TMEM65 – Transmembrane protein 65 in Bos taurus [Q0VCH8]

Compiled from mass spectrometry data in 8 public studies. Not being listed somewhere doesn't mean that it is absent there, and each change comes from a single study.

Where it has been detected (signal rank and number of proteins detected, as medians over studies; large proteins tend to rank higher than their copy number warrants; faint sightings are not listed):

• embryo [rank 790 of 1700 (1 study)]
• sperm [rank 990 of 2100 (2 studies, 960 to 1000)]
• myoblasts [rank 1600 of 4800 (1 study)]
• kidney [rank 1800 of 5200 (1 study)]
• arcuate nucleus [rank 1600 of 4300 (1 study)]
• granulosa cells [rank 2600 of 4100 (1 study)]

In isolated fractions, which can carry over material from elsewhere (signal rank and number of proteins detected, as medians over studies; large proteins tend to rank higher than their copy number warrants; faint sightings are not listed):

• heart, mitochondria [rank 260 of 3500 (1 study)]

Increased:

• primary bovine myoblast lines derived from skeletal muscle and expanded in culture; conventional differentiation medium vs undifferentiated myoblasts in myoblast medium: 1.8x (n=2)